== P09244 – Tubulin beta-7 chain, Gallus gallus ==

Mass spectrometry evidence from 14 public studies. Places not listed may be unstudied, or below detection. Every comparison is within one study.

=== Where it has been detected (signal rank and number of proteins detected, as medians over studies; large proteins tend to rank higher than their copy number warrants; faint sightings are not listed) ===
• midbrain	#11 of 5800 (1 study)
• DT40 cells	#15 of 5100 (2 studies, 6 to 24)
• brain	#19 of 6300 (1 study)
• skeletal muscle	#23 of 1000 (1 study)
• embryonic fibroblasts	#58 of 2300 (1 study)
• liver	#110 of 3300 (2 studies, 40 to 180)
• egg vitelline membrane	#49 of 120 (1 study)
• upper beak epithelium	#210 of 1500 (1 study)
• egg tooth	#320 of 1400 (1 study)
• blood plasma	#230 of 660 (1 study)
• breast muscle	#370 of 840 (2 studies, 110 to 620)
• bursa of Fabricius (Gallus gallus with Reticuloendotheliosis virus)	#1300 of 5600 (1 study)

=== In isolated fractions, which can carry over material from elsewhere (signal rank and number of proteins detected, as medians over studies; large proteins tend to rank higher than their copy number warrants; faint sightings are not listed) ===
• DT40 cells, chromatin	#100 of 4200 (1 study)
• pectoralis major muscle, sarcoplasmic reticulum	#85 of 1700 (1 study)

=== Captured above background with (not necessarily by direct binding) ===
• anti-GFP pull-down of PCM1-GFP vs IgG control pull-down [pull-downs of centriolar satellites from sucrose gradient fractions of chicken DT40 cells expressing PCM1-GFP]: 5.5x (n=5)
• anti-GFP pull-down of PCM1-GFP vs IgG control pull-down, in STIL knockout cells [pull-downs of centriolar satellites from sucrose gradient fractions of chicken STIL knockout DT40 cells expressing PCM1-GFP]: 4.7x (n=4)
• anti-GFP pull-down of PCM1-GFP vs IgG control pull-down, in CEP152 knockout cells [pull-downs of centriolar satellites from sucrose gradient fractions of chicken CEP152 knockout DT40 cells expressing PCM1-GFP]: 8.5x (n=3)